Title: Day 13 of hepatic differentiation versus undifferentiated human Ff-I01 iPSCs (rows 1–529 of 5821)

Human Ff-I01 induced pluripotent stem cells were differentiated in 2D culture through definitive endoderm and hepatic endoderm towards hepatocyte-like cells. Around day 13 the cells are becoming immature hepatocyte-like cells. Whole-cell proteomes at this point are compared with those of the undifferentiated cells, and the media differ between stages.

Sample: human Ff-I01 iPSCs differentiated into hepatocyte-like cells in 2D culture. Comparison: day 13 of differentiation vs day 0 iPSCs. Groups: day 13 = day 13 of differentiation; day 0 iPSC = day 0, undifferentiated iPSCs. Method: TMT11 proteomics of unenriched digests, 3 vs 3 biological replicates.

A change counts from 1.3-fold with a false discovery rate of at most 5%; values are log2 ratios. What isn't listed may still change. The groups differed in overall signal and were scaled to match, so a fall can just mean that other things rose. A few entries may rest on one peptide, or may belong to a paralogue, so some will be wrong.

Of 8436 proteins compared, 2945 were higher and 2876 lower in “day 13” than in “day 0 iPSC”.

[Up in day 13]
- SLC39A5 — +7.9, 2/2 agree
- GSTA1 — +7.8, 3/3 agree
- CA4 — +7.0, 3/3 agree
- MTTP — +6.8, 3/3 agree
- FN1 — +6.7, 3/3 agree
- PLA2G12B — +6.7, 3/3 agree
- CEBPA — +6.6, 3/3 agree
- S100A16 — +6.3, 3/3 agree
- S100A14 — +6.1, 3/3 agree
- CCP110 — +6.1, 2/2 agree
- MUSTN1 — +6.1, 3/3 agree
- PDZK1 — +6.1, 3/3 agree
- AMN — +5.9, 3/3 agree
- NPNT — +5.9, 3/3 agree
- CUBN — +5.7, 3/3 agree
- CD99 — +5.6, 3/3 agree
- AHNAK — +5.6, 3/3 agree
- C6orf163 — +5.5, 3/3 agree
- SLC15A1 — +5.5, 2/2 agree
- TAFA4 — +5.5, 3/3 agree
- ACSL5 — +5.3, 3/3 agree
- VCAM1 — +5.3, 3/3 agree
- LGALS3 — +5.3, 3/3 agree
- DUSP9 — +5.3, 3/3 agree
- CDH6 — +5.3, 3/3 agree
- SUSD2 — +5.3, 3/3 agree
- AGT — +5.2, 3/3 agree
- ALDH1A1 — +5.2, 3/3 agree
- HABP2 — +5.2, 3/3 agree
- F10 — +5.2, 3/3 agree
- SLCO2B1 — +5.2, 3/3 agree
- CAPN6 — +5.2, 3/3 agree
- FLRT2 — +5.2, 3/3 agree
- GPC3 — +5.1, 3/3 agree
- CREB3L3 — +5.1, 3/3 agree
- ELOVL1 — +5.1, 3/3 agree
- LY75 — +5.1, 2/2 agree
- HSD17B2 — +5.1, 3/3 agree
- SLC2A5 — +5.1, 2/2 agree
- FMO1 — +5.1, 3/3 agree
- C1QTNF6 — +5.1, 3/3 agree
- EGFLAM — +5.1, 3/3 agree
- VWCE — +5.0, 2/2 agree
- GATM — +5.0, 3/3 agree
- CST3 — +5.0, 3/3 agree
- LRP2 — +5.0, 3/3 agree
- AQP3 — +4.9, 3/3 agree
- HMGCS2 — +4.9, 3/3 agree
- SLC2A3 — +4.9, 3/3 agree
- RNF128 — +4.9, 3/3 agree
- SLC25A20 — +4.9, 3/3 agree
- OAF — +4.8, 3/3 agree
- F7 — +4.8, 3/3 agree
- CTSB — +4.8, 3/3 agree
- B4GALT5 — +4.8, 3/3 agree
- FMOD — +4.8, 2/2 agree
- AGPAT3 — +4.8, 3/3 agree
- LIPC — +4.8, 3/3 agree
- UGT2B11 — +4.7, 3/3 agree
- EFHD1 — +4.7, 3/3 agree
- ITPKA — +4.7, 3/3 agree
- ANXA2 — +4.7, 3/3 agree
- CTSE — +4.7, 2/2 agree
- C12orf75 — +4.6, 3/3 agree
- WNT11 — +4.6, 3/3 agree
- COL4A2 — +4.6, 3/3 agree
- GPATCH3 — +4.6, 3/3 agree
- ABCC6 — +4.6, 3/3 agree
- SLC22A3 — +4.6, 3/3 agree
- IGF2 — +4.6, 3/3 agree
- MRC2 — +4.6, 3/3 agree
- BPNT2 — +4.6, 3/3 agree
- SCD5 — +4.6, 3/3 agree
- CCDC40 — +4.6, 3/3 agree
- ZBED2 — +4.6, 3/3 agree
- CCDC110 — +4.6, 2/2 agree
- REEP6 — +4.6, 3/3 agree
- SDC4 — +4.6, 3/3 agree
- NRGN — +4.5, 2/2 agree
- KYNU — +4.5, 2/2 agree
- COL4A1 — +4.5, 3/3 agree
- B4GALT1 — +4.5, 3/3 agree
- CYP4X1 — +4.5, 3/3 agree
- CCDC175 — +4.5, 3/3 agree
- PDGFRA — +4.5, 3/3 agree
- DPF3 — +4.5, 3/3 agree
- KLK6 — +4.5, 2/2 agree
- DLK1 — +4.4, 3/3 agree
- PIAS2 — +4.4, 3/3 agree
- APOE — +4.4, 3/3 agree
- FAM151A — +4.4, 3/3 agree
- SEMA4G — +4.4, 3/3 agree
- SMPD1 — +4.4, 3/3 agree
- KLB — +4.4, 3/3 agree
- MYOF — +4.4, 3/3 agree
- SOAT1 — +4.3, 3/3 agree
- HNF4A — +4.3, 3/3 agree
- ODC1 — +4.3, 2/2 agree
- IGSF1 — +4.3, 3/3 agree
- ACAA1 — +4.3, 3/3 agree
- SCARB1 — +4.3, 3/3 agree
- VCAN — +4.3, 3/3 agree
- SLC7A5 — +4.3, 3/3 agree
- ANPEP — +4.3, 3/3 agree
- LAMB1 — +4.3, 3/3 agree
- A1CF — +4.3, 3/3 agree
- PON2 — +4.3, 3/3 agree
- ANGPT1 — +4.3, 3/3 agree
- FTCD — +4.2, 3/3 agree
- IRX6 — +4.2, 2/2 agree
- LOX — +4.2, 2/2 agree
- DGAT1 — +4.2, 3/3 agree
- CHST9 — +4.2, 3/3 agree
- ABHD6 — +4.2, 3/3 agree
- PEX11A — +4.2, 2/2 agree
- ASGR1 — +4.2, 3/3 agree
- IHH — +4.2, 3/3 agree
- HSPA12B — +4.2, 3/3 agree
- TMEM120A — +4.2, 3/3 agree
- SLC47A1 — +4.2, 3/3 agree
- INS — +4.2, 3/3 agree
- PITX2 — +4.1, 3/3 agree
- COL18A1 — +4.1, 3/3 agree
- FOLR1 — +4.1, 3/3 agree
- CRELD1 — +4.1, 3/3 agree
- COL4A5 — +4.1, 3/3 agree
- SLCO4C1 — +4.1, 2/2 agree
- PPIC — +4.0, 3/3 agree
- P4HA1 — +4.0, 3/3 agree
- SPARC — +4.0, 3/3 agree
- SLC39A7 — +4.0, 3/3 agree
- FMO5 — +4.0, 3/3 agree
- GLIPR2 — +4.0, 3/3 agree
- DKK1 — +4.0, 2/2 agree
- ALDH5A1 — +4.0, 3/3 agree
- GLUD1 — +4.0, 3/3 agree
- CYP27A1 — +4.0, 3/3 agree
- SLC46A1 — +4.0, 3/3 agree
- TMT1B — +4.0, 3/3 agree
- HMOX1 — +4.0, 3/3 agree
- PRUNE2 — +4.0, 2/2 agree
- SLC35D2 — +4.0, 2/2 agree
- C10orf90 — +4.0, 3/3 agree
- PCSK5 — +4.0, 3/3 agree
- IGDCC4 — +3.9, 3/3 agree
- TFPI — +3.9, 3/3 agree
- ALDH2 — +3.9, 3/3 agree
- HDHD3 — +3.9, 3/3 agree
- MGAT5 — +3.9, 3/3 agree
- IYD — +3.9, 3/3 agree
- SERPINE2 — +3.9, 3/3 agree
- PNPLA3 — +3.9, 3/3 agree
- MSMO1 — +3.9, 3/3 agree
- AKR1B10 — +3.9, 3/3 agree
- SPTLC3 — +3.9, 3/3 agree
- GLUD2 — +3.9, 3/3 agree
- FREM2 — +3.9, 3/3 agree
- IL6ST — +3.9, 3/3 agree
- SLC7A7 — +3.9, 3/3 agree
- HACD2 — +3.9, 3/3 agree
- B4GALT4 — +3.8, 3/3 agree
- SLC5A9 — +3.8, 2/2 agree
- FMO4 — +3.8, 2/2 agree
- MAOB — +3.8, 3/3 agree
- PKP2 — +3.8, 3/3 agree
- KANK4 — +3.8, 3/3 agree
- SLC22A18 — +3.8, 3/3 agree
- SIAE — +3.8, 3/3 agree
- FKBP11 — +3.8, 3/3 agree
- CCKBR — +3.8, 3/3 agree
- STEAP1 — +3.8, 2/2 agree
- RGS3 — +3.8, 3/3 agree
- LMF2 — +3.8, 3/3 agree
- GNS — +3.8, 3/3 agree
- GJB1 — +3.8, 3/3 agree
- P4HA2 — +3.8, 3/3 agree
- SLC39A4 — +3.8, 3/3 agree
- MST1 — +3.8, 3/3 agree
- MIA2 — +3.8, 3/3 agree
- ALDH6A1 — +3.8, 3/3 agree
- PAG1 — +3.8, 2/2 agree
- HGSNAT — +3.8, 3/3 agree
- SLC22A5 — +3.8, 3/3 agree
- TMEM88 — +3.8, 2/2 agree
- SLC3A2 — +3.8, 3/3 agree
- SCD — +3.7, 3/3 agree
- FLRT3 — +3.7, 3/3 agree
- EHHADH — +3.7, 3/3 agree
- DSC2 — +3.7, 3/3 agree
- PROM1 — +3.7, 3/3 agree
- FBLN1 — +3.7, 3/3 agree
- IL1RAP — +3.7, 3/3 agree
- PROS1 — +3.7, 3/3 agree
- STBD1 — +3.7, 3/3 agree
- FZD4 — +3.7, 3/3 agree
- TMEM41A — +3.7, 3/3 agree
- SERPINF1 — +3.7, 2/2 agree
- BMP2 — +3.7, 3/3 agree
- RAB17 — +3.7, 3/3 agree
- CNTRL — +3.7, 3/3 agree
- PCDH7 — +3.7, 3/3 agree
- CLSTN3 — +3.7, 3/3 agree
- DNAJC25 — +3.7, 3/3 agree
- HPN — +3.7, 3/3 agree
- MPZL2 — +3.6, 3/3 agree
- SIDT2 — +3.6, 3/3 agree
- NXNL1 — +3.6, 3/3 agree
- KRT19 — +3.6, 3/3 agree
- ACE — +3.6, 3/3 agree
- RHOB — +3.6, 3/3 agree
- ACOX2 — +3.6, 3/3 agree
- SH3TC1 — +3.6, 3/3 agree
- C1S — +3.6, 3/3 agree
- CLDN7 — +3.6, 3/3 agree
- EGFR — +3.6, 3/3 agree
- ACADS — +3.6, 3/3 agree
- NPC2 — +3.6, 3/3 agree
- ATP7B — +3.6, 3/3 agree
- PRICKLE2 — +3.6, 2/2 agree
- CKAP4 — +3.6, 3/3 agree
- ENPEP — +3.6, 3/3 agree
- CORO2A — +3.5, 3/3 agree
- SLIT3 — +3.5, 3/3 agree
- GPR39 — +3.5, 2/2 agree
- PRODH2 — +3.5, 3/3 agree
- NPTXR — +3.5, 3/3 agree
- MXRA7 — +3.5, 3/3 agree
- S100A10 — +3.5, 3/3 agree
- CPQ — +3.5, 3/3 agree
- CPN1 — +3.5, 3/3 agree
- FAM20C — +3.5, 3/3 agree
- DYNC1I1 — +3.5, 3/3 agree
- PTK2B — +3.5, 3/3 agree
- ENTPD5 — +3.5, 3/3 agree
- PNMA2 — +3.5, 3/3 agree
- ACSL1 — +3.5, 3/3 agree
- ABAT — +3.5, 3/3 agree
- IGFBP3 — +3.5, 2/2 agree
- BST1 — +3.5, 3/3 agree
- ABCA1 — +3.4, 3/3 agree
- NEB — +3.4, 3/3 agree
- APLP2 — +3.4, 3/3 agree
- EFNB2 — +3.4, 2/2 agree
- CDH2 — +3.4, 3/3 agree
- HERPUD1 — +3.4, 3/3 agree
- DDC — +3.4, 2/2 agree
- TCEA3 — +3.4, 3/3 agree
- SP8 — +3.4, 3/3 agree
- F3 — +3.4, 3/3 agree
- SLC37A4 — +3.4, 3/3 agree
- FKBP9 — +3.4, 3/3 agree
- BCAM — +3.4, 3/3 agree
- YPEL2 — +3.4, 3/3 agree
- MAN1A1 — +3.4, 3/3 agree
- AKAP5 — +3.4, 3/3 agree
- MYORG — +3.4, 3/3 agree
- SEMA3B — +3.4, 3/3 agree
- PTPRM — +3.4, 3/3 agree
- LNPEP — +3.4, 3/3 agree
- SMPDL3A — +3.4, 3/3 agree
- EPSTI1 — +3.4, 3/3 agree
- SURF4 — +3.4, 3/3 agree
- C3 — +3.4, 3/3 agree
- PLXNA3 — +3.3, 3/3 agree
- DAB2 — +3.3, 3/3 agree

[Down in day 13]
- SOX2 — -7.6, 2/2 agree
- POU5F1 — -6.4, 3/3 agree
- THY1 — -6.4, 3/3 agree
- TRIM22 — -6.4, 3/3 agree
- SLC7A3 — -6.3, 3/3 agree
- DPPA4 — -6.0, 3/3 agree
- UBE2L6 — -5.8, 3/3 agree
- SNCG — -5.8, 3/3 agree
- MIS18BP1 — -5.4, 2/2 agree
- SH3GL3 — -5.3, 2/2 agree
- LCK — -5.3, 3/3 agree
- FGF2 — -5.3, 3/3 agree
- LRAT — -5.2, 2/2 agree
- OIP5 — -5.1, 2/2 agree
- HSP90AB4P — -5.1, 3/3 agree
- TUBA4A — -5.0, 3/3 agree
- CKMT1A — -5.0, 3/3 agree
- SFRP2 — -5.0, 3/3 agree
- NOVA2 — -4.8, 3/3 agree
- ADD2 — -4.7, 3/3 agree
- UCHL1 — -4.6, 3/3 agree
- PYCARD — -4.6, 3/3 agree
- CRABP1 — -4.5, 3/3 agree
- TACC3 — -4.5, 3/3 agree
- UBE2C — -4.5, 3/3 agree
- TYMS — -4.5, 3/3 agree
- SIX4 — -4.5, 2/2 agree
- KPNA2 — -4.5, 3/3 agree
- PSAT1 — -4.4, 3/3 agree
- MT1X — -4.4, 2/2 agree
- SKA2 — -4.4, 3/3 agree
- PTTG1 — -4.4, 3/3 agree
- GMNN — -4.4, 3/3 agree
- RRM2 — -4.4, 3/3 agree
- GNG4 — -4.3, 2/2 agree
- AFM — -4.3, 3/3 agree
- VAT1L — -4.3, 3/3 agree
- CDCA7L — -4.3, 3/3 agree
- L1TD1 — -4.3, 3/3 agree
- HPRT1 — -4.2, 3/3 agree
- TCEAL2 — -4.2, 2/2 agree
- NFYA — -4.2, 2/2 agree
- CCNB1 — -4.2, 3/3 agree
- KIF2C — -4.2, 3/3 agree
- TK1 — -4.2, 3/3 agree
- SKA1 — -4.2, 3/3 agree
- TTK — -4.1, 3/3 agree
- KCTD14 — -4.1, 3/3 agree
- ACBD7 — -4.1, 3/3 agree
- SNCB — -4.1, 2/2 agree
- TMSB15B — -4.1, 3/3 agree
- PLK1 — -4.0, 3/3 agree
- DHFR — -4.0, 3/3 agree
- ADISSP — -4.0, 3/3 agree
- BCAT1 — -4.0, 3/3 agree
- SYN2 — -4.0, 2/2 agree
- UBE2T — -4.0, 3/3 agree
- ECT2 — -3.9, 3/3 agree
- ATP1A2 — -3.9, 3/3 agree
- TOP2A — -3.9, 3/3 agree
- SALL2 — -3.9, 3/3 agree
- PMEL — -3.8, 3/3 agree
- KIF11 — -3.8, 3/3 agree
- CDK1 — -3.8, 3/3 agree
- MOCOS — -3.8, 3/3 agree
- CCNB2 — -3.8, 2/2 agree
- TIPIN — -3.8, 3/3 agree
- ASNS — -3.8, 3/3 agree
- ISYNA1 — -3.8, 3/3 agree
- FHL2 — -3.8, 3/3 agree
- VRTN — -3.8, 3/3 agree
- MASTL — -3.7, 3/3 agree
- TFAP4 — -3.7, 2/2 agree
- KIF5A — -3.7, 3/3 agree
- NUDT10 — -3.7, 3/3 agree
- DLGAP5 — -3.7, 3/3 agree
- UBE2S — -3.7, 3/3 agree
- WDHD1 — -3.7, 3/3 agree
- DNA2 — -3.7, 3/3 agree
- BUB1B — -3.7, 3/3 agree
- TCF3 — -3.7, 3/3 agree
- GAP43 — -3.7, 3/3 agree
- GINS2 — -3.6, 3/3 agree
- GINS4 — -3.6, 3/3 agree
- ID1 — -3.6, 3/3 agree
- RIMKLB — -3.6, 2/2 agree
- DPYSL2 — -3.5, 3/3 agree
- CENPH — -3.5, 3/3 agree
- TPX2 — -3.5, 3/3 agree
- GINS3 — -3.5, 3/3 agree
- RCOR2 — -3.5, 3/3 agree
- MCM6 — -3.5, 3/3 agree
- MCM2 — -3.5, 3/3 agree
- NCAPD2 — -3.5, 3/3 agree
- POLA2 — -3.4, 3/3 agree
- HELLS — -3.4, 3/3 agree
- FANCI — -3.4, 3/3 agree
- POLE2 — -3.4, 3/3 agree
- ASF1B — -3.4, 3/3 agree
- F5H1R7 — -3.4, 3/3 agree
- MCM7 — -3.4, 3/3 agree
- SPC24 — -3.4, 3/3 agree
- ERCC6L — -3.4, 3/3 agree
- SYN3 — -3.4, 3/3 agree
- DPYSL4 — -3.4, 3/3 agree
- MCM4 — -3.4, 3/3 agree
- MCM3 — -3.4, 3/3 agree
- NASP — -3.4, 3/3 agree
- BST2 — -3.3, 3/3 agree
- KIAA0101 — -3.3, 3/3 agree
- CDCA5 — -3.3, 3/3 agree
- CCNA2 — -3.3, 3/3 agree
- NDC80 — -3.3, 3/3 agree
- NAV1 — -3.3, 3/3 agree
- CAMKV — -3.3, 3/3 agree
- SLC7A1 — -3.3, 3/3 agree
- FANCD2 — -3.3, 3/3 agree
- PTPRZ1 — -3.3, 3/3 agree
- GFPT2 — -3.3, 3/3 agree
- MIS18A — -3.3, 3/3 agree
- SKA3 — -3.3, 3/3 agree
- CDC20 — -3.3, 3/3 agree
- SAAL1 — -3.3, 3/3 agree
- HMMR — -3.3, 3/3 agree
- ARG2 — -3.3, 3/3 agree
- LIMD2 — -3.3, 2/2 agree
- UBE2E1 — -3.3, 3/3 agree
- LIG1 — -3.2, 3/3 agree
- ARHGAP19 — -3.2, 3/3 agree
- PTBP2 — -3.2, 3/3 agree
- NUF2 — -3.2, 3/3 agree
- OLFM2 — -3.2, 2/2 agree
- WDR54 — -3.2, 2/2 agree
- FSD1 — -3.2, 3/3 agree
- RAD51AP1 — -3.2, 3/3 agree
- CHEK1 — -3.2, 3/3 agree
- TCF12 — -3.2, 3/3 agree
- MCM8 — -3.2, 2/2 agree
- CDKN2AIPNL — -3.2, 3/3 agree
- PRIM2 — -3.2, 3/3 agree
- VAV3 — -3.2, 2/2 agree
- GGCT — -3.2, 3/3 agree
- PIPOX — -3.2, 3/3 agree
- HERC5 — -3.2, 3/3 agree
- GTSE1 — -3.2, 3/3 agree
- FSBP — -3.2, 3/3 agree
- POLE3 — -3.2, 3/3 agree
- BUB1 — -3.2, 3/3 agree
- KIF18A — -3.1, 3/3 agree
- HIKESHI — -3.1, 3/3 agree
- KCTD1 — -3.1, 2/2 agree
- PRTFDC1 — -3.1, 3/3 agree
- MYCN — -3.1, 3/3 agree
- MAPRE2 — -3.1, 3/3 agree
- DUT — -3.1, 3/3 agree
- RCC2 — -3.1, 3/3 agree
- PRIM1 — -3.1, 3/3 agree
- UBR7 — -3.1, 3/3 agree
- CYB5R2 — -3.1, 3/3 agree
- NCAPH — -3.1, 3/3 agree
- CHAF1B — -3.1, 3/3 agree
- LRRC20 — -3.1, 3/3 agree
- PHGDH — -3.1, 3/3 agree
- ASMTL — -3.0, 3/3 agree
- AKR1B1 — -3.0, 3/3 agree
- AS3MT — -3.0, 3/3 agree
- CAVIN1 — -3.0, 3/3 agree
- RMI2 — -3.0, 2/2 agree
- NDRG4 — -3.0, 3/3 agree
- GNAO1 — -3.0, 3/3 agree
- ZNF483 — -3.0, 3/3 agree
- FHL1 — -3.0, 3/3 agree
- CADM2 — -3.0, 2/2 agree
- TIMELESS — -3.0, 3/3 agree
- LRRN1 — -3.0, 3/3 agree
- CUZD1 — -3.0, 3/3 agree
- PAICS — -3.0, 3/3 agree
- UBE2E2 — -3.0, 3/3 agree
- AURKB — -3.0, 3/3 agree
- FAM83D — -3.0, 3/3 agree
- MCM5 — -3.0, 3/3 agree
- GINS1 — -3.0, 3/3 agree
- ACOT7 — -3.0, 3/3 agree
- POLR3G — -3.0, 3/3 agree
- DSCC1 — -3.0, 3/3 agree
- SEPHS1 — -3.0, 3/3 agree
- BRCA1 — -3.0, 3/3 agree
- AIF1L — -2.9, 3/3 agree
- PRKCB — -2.9, 2/2 agree
- CBS — -2.9, 3/3 agree
- CHEK2 — -2.9, 3/3 agree
- ZWILCH — -2.9, 3/3 agree
- RNF138 — -2.9, 3/3 agree
- TUBAL3 — -2.9, 3/3 agree
- CDC123 — -2.9, 3/3 agree
- FAM124A — -2.9, 3/3 agree
- GART — -2.9, 3/3 agree
- RRM1 — -2.9, 3/3 agree
- PCNA — -2.9, 3/3 agree
- CHAC2 — -2.9, 2/2 agree
- CKS1B — -2.9, 3/3 agree
- SORL1 — -2.9, 3/3 agree
- PFAS — -2.9, 3/3 agree
- MKI67 — -2.9, 3/3 agree
- PRR3 — -2.9, 2/2 agree
- NOPCHAP1 — -2.9, 3/3 agree
- PRPS1 — -2.9, 3/3 agree
- SMC2 — -2.9, 3/3 agree
- WDR4 — -2.9, 3/3 agree
- INCENP — -2.9, 3/3 agree
- PRPS2 — -2.9, 3/3 agree
- GPI — -2.9, 3/3 agree
- GMPS — -2.9, 3/3 agree
- NCAPG — -2.9, 3/3 agree
- MCMBP — -2.9, 3/3 agree
- MTHFD1 — -2.9, 3/3 agree
- AURKA — -2.8, 3/3 agree
- FKBP1B — -2.8, 3/3 agree
- CYP2S1 — -2.8, 3/3 agree
- CDC7 — -2.8, 3/3 agree
- SEPT3 — -2.8, 3/3 agree
- CORO1A — -2.8, 3/3 agree
- KIF20A — -2.8, 3/3 agree
- ACBD6 — -2.8, 3/3 agree
- CBFA2T2 — -2.8, 2/2 agree
- PLAUR — -2.8, 2/2 agree
- COTL1 — -2.8, 3/3 agree
- RBPMS — -2.8, 3/3 agree
- PPAT — -2.8, 3/3 agree
- STAT5A — -2.8, 3/3 agree
- ANKRD10 — -2.8, 3/3 agree
- WDR62 — -2.8, 3/3 agree
- HSPB1 — -2.8, 3/3 agree
- TCF7L1 — -2.7, 3/3 agree
- TDRP — -2.7, 3/3 agree
- UGP2 — -2.7, 3/3 agree
- NES — -2.7, 3/3 agree
- HSPA2 — -2.7, 3/3 agree
- PUS7 — -2.7, 3/3 agree
- ANLN — -2.7, 3/3 agree
- RIN1 — -2.7, 2/2 agree
- CRMP1 — -2.7, 3/3 agree
- RANGRF — -2.7, 3/3 agree
- N4BP3 — -2.7, 3/3 agree
- CKS2 — -2.7, 3/3 agree
- ORAOV1 — -2.7, 2/2 agree
- CFAP36 — -2.7, 3/3 agree
- POLD1 — -2.7, 3/3 agree
- CPNE2 — -2.7, 3/3 agree
- RAD54B — -2.7, 3/3 agree
- NUDT1 — -2.7, 3/3 agree
- ATAD5 — -2.7, 2/2 agree
- DES — -2.7, 2/2 agree
- SH3BGR — -2.7, 3/3 agree
- CRIP2 — -2.6, 2/2 agree
- MELK — -2.6, 3/3 agree
- PSRC1 — -2.6, 3/3 agree
- FKBP5 — -2.6, 3/3 agree
- ITPK1 — -2.6, 3/3 agree
- CLNS1A — -2.6, 3/3 agree
- PRXL2B — -2.6, 3/3 agree
- POLE4 — -2.6, 3/3 agree
- UHRF1 — -2.6, 3/3 agree
- FANCA — -2.6, 3/3 agree

The liver transcription factor CEBPA rises about 100-fold, together with hepatic proteins such as GSTA1, MTTP, AGT and ALDH1A1. Proliferation markers including UBE2C, TYMS, TACC3 and KPNA2 fall along with the pluripotency proteins SOX2, POU5F1 and DPPA4.